== Protein abundance in whole-cell lysate of human THP-1-derived macrophages (1 to 346 of 5547) ==

THP-1 is a human monocytic leukemia cell line that can be differentiated into macrophage-like cells, a common model for lipid handling and foam-cell formation. This page ranks proteins by estimated molar abundance in a total lysate of these macrophages, the reference for a purified lipid droplet fraction.

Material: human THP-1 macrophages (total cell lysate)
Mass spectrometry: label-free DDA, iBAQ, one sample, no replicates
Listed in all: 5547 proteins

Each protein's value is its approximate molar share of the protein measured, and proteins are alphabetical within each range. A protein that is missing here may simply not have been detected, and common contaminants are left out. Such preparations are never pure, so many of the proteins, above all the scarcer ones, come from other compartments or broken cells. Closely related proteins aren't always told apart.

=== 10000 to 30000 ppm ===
gene_name,description,annotated_in
ACTG1,"Actin, cytoplasmic 2",cytoplasm and cytoskeleton
CAP1,Adenylyl cyclase-associated protein 1,cell membrane
H2BC9/H2BC18,Histone H2B type 1-H,nucleus and chromosome
H3C15,Histone H3.2,nucleus and chromosome
H4C1,Histone H4,nucleus and chromosome
S100A6,Protein S100-A6,nucleus and cytoplasm

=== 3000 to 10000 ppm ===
gene,protein_name,annotated_in
ABRACL,Costars family protein ABRACL,
ALDOA,Fructose-bisphosphate aldolase A,cytoplasm and myofibril
CA2,Carbonic anhydrase 2,cytoplasm and cell membrane
CALM3/CALM2/CALM1,Calmodulin-3,cytoplasm and cytoskeleton
CFL1,Cofilin-1,nucleus and cytoplasm
CSTB,Cystatin-B,cytoplasm and nucleus
EEF1A1/EEF1A1P5,Elongation factor 1-alpha 1,cytoplasm and nucleus
ENO1,Alpha-enolase,cytoplasm and cell membrane
FABP4,"Fatty acid-binding protein, adipocyte",cytoplasm and nucleus
FABP5,Fatty acid-binding protein 5,cytoplasm and nucleus
GAPDH,Glyceraldehyde-3-phosphate dehydrogenase,cytoplasm and cytosol
GSN,Gelsolin,cytoplasm and cytoskeleton
H2AC20/H2AC18,Histone H2A type 2-C,nucleus and chromosome
HNRNPA2B1,Heterogeneous nuclear ribonucleoproteins A2/B1,nucleus and nucleoplasm
HSP90AB1,Heat shock protein HSP 90-beta,cytoplasm and melanosome
HSPA8,Heat shock cognate 71 kDa protein,cytoplasm and melanosome
HSPD1,"60 kDa heat shock protein, mitochondrial",mitochondrion
HSPE1,"10 kDa heat shock protein, mitochondrial",mitochondrion
LCP1,Plastin-2,cytoplasm and cytoskeleton
LDHB,L-lactate dehydrogenase B chain,cytoplasm and mitochondrion
LGALS1,Galectin-1,secreted and extracellular space
MSN,Moesin,cell membrane and cytoplasm
NPM1,Nucleophosmin,nucleus and nucleolus
PFN1,Profilin-1,cytoplasm and cytoskeleton
PGK1,Phosphoglycerate kinase 1,cytoplasm and cytosol
PKM,Pyruvate kinase PKM,cytoplasm and nucleus
PPIA,Peptidyl-prolyl cis-trans isomerase A,cytoplasm and secreted
PRDX1,Peroxiredoxin-1,cytoplasm and melanosome
PTMA,Prothymosin alpha,nucleus
S100A11,Protein S100-A11,cytoplasm and nucleus
S100A4,Protein S100-A4,secreted and nucleus
TPM3,Tropomyosin 3,
TUBA1B,Tubulin alpha-1B chain,cytoplasm and cytoskeleton
TUBB4B,Tubulin beta-4B chain,cytoplasm and cytoskeleton
TXN,Thioredoxin,nucleus and cytoplasm
VIM,Vimentin,cytoplasm and cytoskeleton
YWHAZ,14-3-3 protein zeta/delta,cytoplasm and melanosome

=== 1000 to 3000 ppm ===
symbol,description,annotated_in
ACTC1/ACTG2/ACTA1/…,"Actin, alpha cardiac muscle 1",cytoplasm and cytoskeleton
ACTN4,Alpha-actinin-4,nucleus and cytoplasm
ACTR2,Actin-related protein 2,cytoplasm and cytoskeleton
ACTR3,Actin-related protein 3,cytoplasm and cytoskeleton
AK2,"Adenylate kinase 2, mitochondrial",mitochondrion
ANXA1,Annexin A1,nucleus and cytoplasm
ANXA2/ANXA2P2,Annexin A2,secreted and extracellular space
ANXA5,Annexin A5,
ARF1/ARF3,ADP-ribosylation factor 1,Golgi and synapse
ARHGDIA,Rho GDP-dissociation inhibitor 1,cytoplasm
ARHGDIB,Rho GDP-dissociation inhibitor 2,cytoplasm and cytosol
ARPC2,Actin-related protein 2/3 complex subunit 2,cytoplasm and cytoskeleton
ARPC3,Actin-related protein 2/3 complex subunit 3,cytoplasm and cytoskeleton
ARPC4,Actin-related protein 2/3 complex subunit 4,cytoplasm and cytoskeleton
ARPC5,Actin-related protein 2/3 complex subunit 5,cytoplasm and cytoskeleton
ATP5F1A,"ATP synthase F(1) complex subunit alpha, mitochondrial",mitochondrion and cell membrane
ATP5F1B,"ATP synthase F(1) complex subunit beta, mitochondrial",mitochondrion
B2M,Beta-2-microglobulin,secreted and cell surface
CALR,Calreticulin,endoplasmic reticulum and cytoplasm
CANX,Calnexin,endoplasmic reticulum and mitochondrion
CAPG,Macrophage-capping protein,nucleus and cytoplasm
CAPZA1,F-actin-capping protein subunit alpha-1,cytoplasm and cytoskeleton
CAPZB,F-actin-capping protein subunit beta,
CCT6A,T-complex protein 1 subunit zeta,cytoplasm
CCT7,T-complex protein 1 subunit eta,cytoplasm
CLIC1,Chloride intracellular channel protein 1,nucleus and cytoplasm
CLTC,Clathrin heavy chain 1,cytoplasmic vesicle membrane and membrane
CORO1A,Coronin-1A,cytoplasm and cytoskeleton
COTL1,Coactosin-like protein,cytoplasm and cytoskeleton
CS,"Citrate synthase, mitochondrial",mitochondrion
CTSD,Cathepsin D,lysosome and melanosome
DBI,Acyl-CoA-binding protein,endoplasmic reticulum and Golgi
DPYSL2,Dihydropyrimidinase-related protein 2,cytoplasm and cytosol
EEF1B2,Elongation factor 1-beta,
EEF1D,Elongation factor 1-delta,nucleus
EEF1G,Elongation factor 1-gamma,
EEF2,Elongation factor 2,cytoplasm and nucleus
EIF4A1,Eukaryotic initiation factor 4A-I,cytoplasm and perinuclear region
EIF5A/EIF5AL1,Eukaryotic translation initiation factor 5A-1,cytoplasm and nucleus
FCER1G,High affinity immunoglobulin epsilon receptor subunit gamma,cell membrane
FERMT3,Fermitin family homolog 3,cell projection and podosome
FKBP1A,Peptidyl-prolyl cis-trans isomerase FKBP1A,cytoplasm and cytosol
FSCN1,Fascin,cytoplasm and cytosol
GDI2,Rab GDP dissociation inhibitor beta,cytoplasm and membrane
GLO1,Lactoylglutathione lyase,
GPX1,Glutathione peroxidase 1,cytoplasm and mitochondrion
GSTO1,Glutathione S-transferase omega-1,cytoplasm and cytosol
GSTP1,Glutathione S-transferase P,cytoplasm and mitochondrion
H1-0,Histone H1.0,nucleus and chromosome
H1-2,Histone H1.2,nucleus and chromosome
H1-5,Histone H1.5,nucleus and chromosome
H3-3A,Histone H3.3,nucleus and chromosome
HINT1,Adenosine 5'-monophosphoramidase HINT1,cytoplasm and nucleus
HMGB1/HMGB1P1,High mobility group protein B1,nucleus and chromosome
HMGN2,Non-histone chromosomal protein HMG-17,nucleus and cytoplasm
HNRNPA1/HNRNPA1L2,Heterogeneous nuclear ribonucleoprotein A1,nucleus and cytoplasm
HNRNPA3,Heterogeneous nuclear ribonucleoprotein A3,nucleus
HNRNPC,Heterogeneous nuclear ribonucleoprotein C,
HNRNPD,Heterogeneous nuclear ribonucleoprotein D0,nucleus and cytoplasm
HNRNPK,Heterogeneous nuclear ribonucleoprotein K,cytoplasm and nucleus
HNRNPU,Heterogeneous nuclear ribonucleoprotein U,nucleus and chromosome
HSP90AA1,Heat shock protein HSP 90-alpha,nucleus and cytoplasm
HSP90B1,Endoplasmin,endoplasmic reticulum and sarcoplasmic reticulum lumen
HSPA5,Endoplasmic reticulum chaperone BiP,endoplasmic reticulum and melanosome
HSPA9,"Stress-70 protein, mitochondrial",mitochondrion and nucleus
HSPB1,Heat shock protein beta-1,cytoplasm and nucleus
IDH2,"Isocitrate dehydrogenase [NADP], mitochondrial",mitochondrion
ITGB2,Integrin beta-2,cell membrane and membrane raft
LASP1,LIM and SH3 domain protein 1,cytoplasm and cell cortex
LDHA,L-lactate dehydrogenase A chain,cytoplasm
LMNA,Prelamin-A/C,nucleus and nucleoplasm
MACROH2A1,Core histone macro-H2A.1,nucleus and chromosome
MDH1,"Malate dehydrogenase, cytoplasmic",cytoplasm and cytosol
MDH2,"Malate dehydrogenase, mitochondrial",mitochondrion
MGST1,Microsomal glutathione S-transferase 1,endoplasmic reticulum and mitochondrion
MIF,Macrophage migration inhibitory factor,secreted and cytoplasm
MYH9,Myosin-9,cytoplasm and cytoskeleton
MYL12A/MYL12B,Myosin regulatory light chain 12A,
MYL6,Myosin light polypeptide 6,
NME2,Nucleoside diphosphate kinase B,cytoplasm and cell projection
P4HB,Protein disulfide-isomerase,endoplasmic reticulum and melanosome
PARK7,Parkinson disease protein 7,cell membrane and cytoplasm
PDIA3,Protein disulfide-isomerase A3,endoplasmic reticulum and melanosome
PDIA6,Protein disulfide-isomerase A6,endoplasmic reticulum and cell membrane
PGAM1,Phosphoglycerate mutase 1,
PGD,"6-phosphogluconate dehydrogenase, decarboxylating",cytoplasm
PNP,Purine nucleoside phosphorylase,cytoplasm
PPIB,Peptidyl-prolyl cis-trans isomerase B,virion and endoplasmic reticulum
PPT1,Palmitoyl-protein thioesterase 1,lysosome and secreted
PRDX3,"Thioredoxin-dependent peroxide reductase, mitochondrial",mitochondrion and cytoplasm
PRDX6,Peroxiredoxin-6,cytoplasm and lysosome
PSME1,Proteasome activator complex subunit 1,
PTBP1,Polypyrimidine tract-binding protein 1,nucleus
PTGS1,Prostaglandin G/H synthase 1,microsome membrane and endoplasmic reticulum
RAB1A,Ras-related protein Rab-1A,Golgi and endoplasmic reticulum
RAB7A,Ras-related protein Rab-7a,cytoplasmic vesicle and phagosome membrane
RAC1,Ras-related C3 botulinum toxin substrate 1,cell membrane and melanosome
RAC2,Ras-related C3 botulinum toxin substrate 2,cytoplasm
RACK1,Small ribosomal subunit protein RACK1,cell membrane and cytoplasm
RAN,GTP-binding nuclear protein Ran,nucleus and cytoplasm
RAP1B/RAP1BL,Ras-related protein Rap-1b,cell membrane and cytoplasm
RHOC,Rho-related GTP-binding protein RhoC,cell membrane and cleavage furrow
RNH1,Ribonuclease inhibitor,cytoplasm and nucleus
RPL10,Ribosomal protein L10,
RPL10A,Large ribosomal subunit protein uL1,cytoplasm
RPL11,Large ribosomal subunit protein uL5,nucleus and nucleolus
RPL13,Large ribosomal subunit protein eL13,cytoplasm
RPL13A,Large ribosomal subunit protein uL13,cytoplasm
RPL18,Large ribosomal subunit protein eL18,cytoplasm and cytosol
RPL18A,Large ribosomal subunit protein eL20,cytoplasm
RPL19,Large ribosomal subunit protein eL19,cytoplasm
RPL22,Large ribosomal subunit protein eL22,cytoplasm
RPL23,Large ribosomal subunit protein uL14,cytoplasm
RPL23A,Large ribosomal subunit protein uL23,cytoplasm and nucleus
RPL24,Large ribosomal subunit protein eL24,cytoplasm
RPL27,Large ribosomal subunit protein eL27,cytoplasm and cytosol
RPL27A,Large ribosomal subunit protein uL15,cytoplasm
RPL28,Large ribosomal subunit protein eL28,cytoplasm
RPL3,Large ribosomal subunit protein uL3,nucleus and nucleolus
RPL30,Large ribosomal subunit protein eL30,cytoplasm
RPL31,Large ribosomal subunit protein eL31,cytoplasm
RPL32,Large ribosomal subunit protein eL32,cytoplasm
RPL34,Large ribosomal subunit protein eL34,cytoplasm and cytosol
RPL35,Large ribosomal subunit protein uL29,cytoplasm
RPL36,Large ribosomal subunit protein eL36,cytoplasm and cytosol
RPL38,Large ribosomal subunit protein eL38,cytoplasm
RPL4,Large ribosomal subunit protein uL4,cytoplasm
RPL5,Large ribosomal subunit protein uL18,cytoplasm and nucleus
RPL6,Large ribosomal subunit protein eL6,cytoplasm and cytosol
RPL7,Large ribosomal subunit protein uL30,cytoplasm
RPL7A,Large ribosomal subunit protein eL8,cytoplasm
RPL8,Large ribosomal subunit protein uL2,cytoplasm
RPLP0/RPLP0P6,Large ribosomal subunit protein uL10,nucleus and cytoplasm
RPLP1,Large ribosomal subunit protein P1,
RPLP2,Large ribosomal subunit protein P2,
RPS11,Small ribosomal subunit protein uS17,cytoplasm and nucleus
RPS12,Small ribosomal subunit protein eS12,cytoplasm and nucleus
RPS13,Small ribosomal subunit protein uS15,cytoplasm and nucleus
RPS14,Small ribosomal subunit protein uS11,cytoplasm and nucleus
RPS15,Small ribosomal subunit protein uS19,cytoplasm
RPS16,Small ribosomal subunit protein uS9,cytoplasm and nucleus
RPS18,Small ribosomal subunit protein uS13,cytoplasm
RPS19,Small ribosomal subunit protein eS19,cytoplasm and nucleus
RPS2,Small ribosomal subunit protein uS5,cytoplasm and nucleus
RPS20,Small ribosomal subunit protein uS10,cytoplasm
RPS21,Small ribosomal subunit protein eS21,cytoplasm and cytosol
RPS23,Small ribosomal subunit protein uS12,cytoplasm and cytosol
RPS24,Small ribosomal subunit protein eS24,cytoplasm and nucleus
RPS25,Small ribosomal subunit protein eS25,cytoplasm
RPS27,Small ribosomal subunit protein eS27,cytoplasm and nucleus
RPS27A,Ubiquitin-ribosomal protein eS31 fusion protein,cytoplasm and nucleus
RPS28,Small ribosomal subunit protein eS28,cytoplasm and cytosol
RPS29,Small ribosomal subunit protein uS14,cytoplasm and cytosol
RPS3,Small ribosomal subunit protein uS3,cytoplasm and nucleus
RPS3A,Small ribosomal subunit protein eS1,cytoplasm and nucleus
RPS4X,"Small ribosomal subunit protein eS4, X isoform",cytoplasm and nucleus
RPS5,Small ribosomal subunit protein uS7,cytoplasm and nucleus
RPS6,Small ribosomal subunit protein eS6,cytoplasm and nucleus
RPS7,Small ribosomal subunit protein eS7,cytoplasm and cytoskeleton
RPS8,Small ribosomal subunit protein eS8,cytoplasm and membrane
RPS9,Small ribosomal subunit protein uS4,cytoplasm and nucleus
RPSA,Small ribosomal subunit protein uS2,cell membrane and cytoplasm
SET/SETSIP,Protein SET,cytoplasm and cytosol
SH3BGRL3,SH3 domain-binding glutamic acid-rich-like protein 3,cytoplasm and cytosol
SLC25A3,Solute carrier family 25 member 3,mitochondrion
SLC25A6,ADP/ATP translocase 3,mitochondrion and membrane
SNRPD1,Small nuclear ribonucleoprotein Sm D1,cytoplasm and cytosol
SOD2,"Superoxide dismutase [Mn], mitochondrial",mitochondrion
STIP1,Stress-induced-phosphoprotein 1,cytoplasm and nucleus
TAGLN2,Transgelin-2,
TALDO1,Transaldolase,nucleus and cytoplasm
TCP1,T-complex protein 1 subunit alpha,cytoplasm and cytosol
TKT,Transketolase,
TMA7/TMA7B,Translation machinery-associated protein 7,
TMSB4X,Thymosin beta-4,cytoplasm and cytoskeleton
TPI1,Triosephosphate isomerase,cytoplasm
TPT1,Translationally-controlled tumor protein,cytoplasm
VDAC1,Non-selective voltage-gated ion channel VDAC1,mitochondrion and cell membrane
VDAC2,Non-selective voltage-gated ion channel VDAC2,mitochondrion and membrane
WDR1,WD repeat-containing protein 1,cytoplasm and cytoskeleton
YWHAB,14-3-3 protein beta/alpha,cytoplasm and melanosome
YWHAE,14-3-3 protein epsilon,nucleus and cytoplasm
YWHAG,14-3-3 protein gamma,cytoplasm and cytosol
ZMPSTE24,CAAX prenyl protease 1 homolog,endoplasmic reticulum and nucleus

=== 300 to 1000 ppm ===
gene,protein_name,annotated_in
A0A1W2PNV4,Actin-related protein 2/3 complex subunit 1A,
ACTN1,Alpha-actinin-1,cytoplasm and cytoskeleton
AHCY,Adenosylhomocysteinase,cytoplasm and melanosome
ANP32A,Acidic leucine-rich nuclear phosphoprotein 32 family member A,nucleus and cytoplasm
ANXA11,Annexin A11,cytoplasm and melanosome
ARL6IP1,ADP-ribosylation factor-like protein 6-interacting protein 1,endomembrane system and endoplasmic reticulum
ATOX1,Copper transport protein ATOX1,
ATP5F1C,"ATP synthase F(1) complex subunit gamma, mitochondrial",mitochondrion
ATP5ME,"ATP synthase F(0) complex subunit e, mitochondrial",mitochondrion
ATP5MK,"ATP synthase F(0) complex subunit k, mitochondrial",mitochondrion
ATP5PO,"ATP synthase peripheral stalk subunit OSCP, mitochondrial",mitochondrion
BCAP31,B-cell receptor-associated protein 31,endoplasmic reticulum
CAT,Catalase,peroxisome
CCT2,T-complex protein 1 subunit beta,cytoplasm
CCT3,T-complex protein 1 subunit gamma,cytoplasm
CCT4,T-complex protein 1 subunit delta,cytoplasm and melanosome
CCT5,T-complex protein 1 subunit epsilon,cytoplasm and cytoskeleton
CCT8,T-complex protein 1 subunit theta,cytoplasm and cytoskeleton
CDC42,Cell division control protein 42 homolog,cell membrane and cytoplasm
CLTA,Clathrin light chain A,cytoplasmic vesicle membrane and membrane
CMPK1,UMP-CMP kinase,nucleus and cytoplasm
COMT,Catechol O-methyltransferase,cytoplasm and cell membrane
CORO1C,Coronin-1C,cell membrane and cell projection
CTSB,Cathepsin B,lysosome and melanosome
CYCS,Cytochrome c,mitochondrion
DDX39B,Spliceosome RNA helicase DDX39B,nucleus and cytoplasm
DECR1,"2,4-dienoyl-CoA reductase [(3E)-enoyl-CoA-producing], mitochondrial",mitochondrion
DPP7,Dipeptidyl peptidase 2,lysosome and cytoplasmic vesicle
EFHD2,EF-hand domain-containing protein D2,membrane raft
ELOVL1,Very long chain fatty acid elongase 1,endoplasmic reticulum
ERH,Enhancer of rudimentary homolog,nucleus
ERP29,Endoplasmic reticulum resident protein 29,endoplasmic reticulum and melanosome
G6PD,Glucose-6-phosphate 1-dehydrogenase,cytoplasm and cytosol
GANAB,Neutral alpha-glucosidase AB,endoplasmic reticulum and Golgi
GMFG,Glia maturation factor gamma,
GNAI2,Guanine nucleotide-binding protein G(i) subunit alpha-2,cytoplasm and cytoskeleton
GNB2,Guanine nucleotide-binding protein G(I)/G(S)/G(T) subunit beta-2,cytoplasm and perinuclear region
GPI,Glucose-6-phosphate isomerase,cytoplasm and secreted
H2AZ2/H2AZ1,Histone H2A.V,nucleus and chromosome
H2BC17,Histone H2B type 1-O,nucleus and chromosome
H3-7,Histone H3-7,nucleus and chromosome
HADHA,"Trifunctional enzyme subunit alpha, mitochondrial",mitochondrion
HADHB,"Trifunctional enzyme subunit beta, mitochondrial",mitochondrion and endoplasmic reticulum
HMGA1,High mobility group protein HMG-I/HMG-Y,nucleus and chromosome
HMGB2,High mobility group protein B2,nucleus and chromosome
HNRNPA0,Heterogeneous nuclear ribonucleoprotein A0,nucleus
HNRNPH1,Heterogeneous nuclear ribonucleoprotein H,nucleus and nucleoplasm
HNRNPL,Heterogeneous nuclear ribonucleoprotein L,nucleus and nucleoplasm
HNRNPM,Heterogeneous nuclear ribonucleoprotein M,nucleus and nucleolus
HPCAL1/HPCA,Hippocalcin-like protein 1,membrane
HSPA4,Heat shock 70 kDa protein 4,cytoplasm
IFI30,Gamma-interferon-inducible lysosomal thiol reductase,secreted and lysosome
IQGAP1,Ras GTPase-activating-like protein IQGAP1,cell membrane and nucleus
LAP3,Cytosol aminopeptidase,cytoplasm
LGALS3,Galectin-3,cytoplasm and nucleus
LGALS9,Galectin-9,cytoplasm and nucleus
LMAN2,Vesicular integral-membrane protein VIP36,endoplasmic reticulum and Golgi
LMNB1,Lamin-B1,nucleus
NCL,Nucleolin,nucleus and nucleolus
NONO,Non-POU domain-containing octamer-binding protein,nucleus and nucleolus
NUTF2,Nuclear transport factor 2,cytoplasm and cytosol
PCBP1,Poly(rC)-binding protein 1,nucleus and cytoplasm
PCBP2,Poly(rC)-binding protein 2,nucleus and cytoplasm
PEBP1,Phosphatidylethanolamine-binding protein 1,cytoplasm
PHGDH,D-3-phosphoglycerate dehydrogenase,
PPIF,"Peptidyl-prolyl cis-trans isomerase F, mitochondrial",mitochondrion
PRDX5,"Peroxiredoxin-5, mitochondrial",mitochondrion and cytoplasm
PRKCSH,Glucosidase 2 subunit beta,endoplasmic reticulum
PSMA3,Proteasome subunit alpha type-3,cytoplasm and nucleus
PSMA4,Proteasome subunit alpha type-4,cytoplasm and nucleus
PSMA5,Proteasome subunit alpha type-5,cytoplasm and nucleus
PSMA7,Proteasome subunit alpha type-7,cytoplasm and nucleus
PSMB1,Proteasome subunit beta type-1,cytoplasm and nucleus
PSME2,Proteasome activator complex subunit 2,
PTGES3,Prostaglandin E synthase 3,cytoplasm
RAB11B,Ras-related protein Rab-11B,recycling endosome membrane and cytoplasmic vesicle
RPL12,Large ribosomal subunit protein uL11,cytoplasm
RPL14,Large ribosomal subunit protein eL14,cytoplasm
RPL15,Large ribosomal subunit protein eL15,cytoplasm
RPL17,Large ribosomal subunit protein uL22,cytoplasm
RPL21,Large ribosomal subunit protein eL21,cytoplasm and cytosol
RPL26,Large ribosomal subunit protein uL24,cytoplasm
RPL29,Large ribosomal subunit protein eL29,cytoplasm
RPL35A,Large ribosomal subunit protein eL33,cytoplasm
RPL36AL,Ribosomal protein eL42-like,cytoplasm
RPL37A,Large ribosomal subunit protein eL43,cytoplasm
RPL9,Large ribosomal subunit protein uL6,cytoplasm
RPN1,Dolichyl-diphosphooligosaccharide--protein glycosyltransferase subunit 1,endoplasmic reticulum and melanosome
RPN2,Dolichyl-diphosphooligosaccharide--protein glycosyltransferase subunit 2,endoplasmic reticulum
RPS10-NUDT3,Small ribosomal subunit protein eS10,
RPS26/RPS26P11,Small ribosomal subunit protein eS26,cytoplasm and cytosol
SAMHD1,Deoxynucleoside triphosphate triphosphohydrolase SAMHD1,nucleus and chromosome
SERBP1,SERPINE1 mRNA-binding protein 1,cytoplasm and nucleus
SFPQ,"Splicing factor, proline- and glutamine-rich",nucleus and cytoplasm
SLC25A5,ADP/ATP translocase 2,mitochondrion and membrane
SNX3,Sorting nexin-3,early endosome and cytoplasmic vesicle
SQOR,"Sulfide:quinone oxidoreductase, mitochondrial",mitochondrion
SRP14,Signal recognition particle 14 kDa protein,cytoplasm
SRP9,Signal recognition particle 9 kDa protein,cytoplasm
SRSF1,Serine/arginine-rich splicing factor 1,cytoplasm and nucleus
SRSF2,Serine/arginine-rich splicing factor 2,nucleus and nucleoplasm
SUB1,Activated RNA polymerase II transcriptional coactivator p15,nucleus
SYNCRIP,Heterogeneous nuclear ribonucleoprotein Q,cytoplasm and microsome
TBCA,Tubulin-specific chaperone A,cytoplasm and cytoskeleton
TLN1,Talin-1,cell projection and ruffle membrane
TPM4,Tropomyosin alpha-4 chain,cytoplasm and cytoskeleton
TSPO,Translocator protein,mitochondrion
TUBB,Tubulin beta chain,cytoplasm and cytoskeleton
TUFM,"Elongation factor Tu, mitochondrial",mitochondrion
UBE2L3/UBE2L5,Ubiquitin-conjugating enzyme E2 L3,nucleus and cytoplasm
UBE2N,Ubiquitin-conjugating enzyme E2 N,nucleus and cytoplasm
UQCRC2,"Cytochrome b-c1 complex subunit 2, mitochondrial",mitochondrion
VAT1,Synaptic vesicle membrane protein VAT-1 homolog,cytoplasm and mitochondrion
VCP,Transitional endoplasmic reticulum ATPase,cytoplasm and cytosol
VDAC3,Non-selective voltage-gated ion channel VDAC3,mitochondrion and membrane
WARS1,"Tryptophan--tRNA ligase, cytoplasmic",cytoplasm
XRCC6,X-ray repair cross-complementing protein 6,nucleus and chromosome
YWHAQ,14-3-3 protein theta,cytoplasm
ZYX,Zyxin,cytoplasm and cytoskeleton

Alongside histones, actin and glycolytic enzymes, the top of the list includes the fatty acid-binding proteins FABP4 and FABP5, both characteristic of macrophages. Leukocyte proteins such as plastin-2 (LCP1), gelsolin and moesin, and abundant actin regulators such as CAP1 and cofilin, reflect the motile myeloid phenotype.